## Homo sapiens Cadherin-16 (CDH16) [O75309]

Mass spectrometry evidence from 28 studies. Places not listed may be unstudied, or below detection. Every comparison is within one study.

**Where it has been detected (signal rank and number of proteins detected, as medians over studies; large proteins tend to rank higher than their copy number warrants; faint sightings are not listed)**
• kidney tubules: #99 of 5000 (1 study)
• kidney tubulointerstitium: #210 of 6800 (1 study)
• kidney cortex: #200 of 4600 (2 studies, 160 to 250)
• tubulointerstitium: #160 of 1300 (1 study)
• kidney: #470 of 2700 (10 studies, middle half 240 to 560)
• thyroid: #440 of 2200 (1 study)
• urine: #920 of 2000 (5 studies, 620 to 1100)
• TT cells: #3300 of 8100 (1 study)
• proximal tubular epithelial cells: #3200 of 6400 (1 study)
• Huh7 cells: #4200 of 7400 (1 study)

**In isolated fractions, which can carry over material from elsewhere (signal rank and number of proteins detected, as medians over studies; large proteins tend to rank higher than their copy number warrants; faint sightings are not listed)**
• kidney tubulointerstitium, cellular fraction: #230 of 2000 (1 study)
• glomerulus, cellular fraction: #350 of 2300 (1 study)
• kidney tubulointerstitium, extracellular matrix-enriched fraction: #420 of 1500 (1 study)
• urine, extracellular vesicles: #660 of 2300 (2 studies, 500 to 810)

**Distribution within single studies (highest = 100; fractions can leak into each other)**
• TT cells 100

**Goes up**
• hydrocortisone (2.75 µM, 48 h) vs vehicle [human H1944 lung adenocarcinoma cells grown after hormone deprivation]: quantified only in hydrocortisone (n=3)

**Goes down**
• diabetic kidney disease vs non-diseased kidney [formalin-fixed paraffin-embedded kidney explant tissue from humans]: 1.6-fold (n=5)
• 500 nM decitabine vs untreated [human SKOV3-IP1 ovarian cancer cells]: 3.5-fold (n=3)
• CKD stage 5 vs healthy controls [urine of adult people]: 5.7-fold (n=6)
• CKD stage 5 vs CKD stage 1 [urine of adult people]: 4.3-fold (n=9)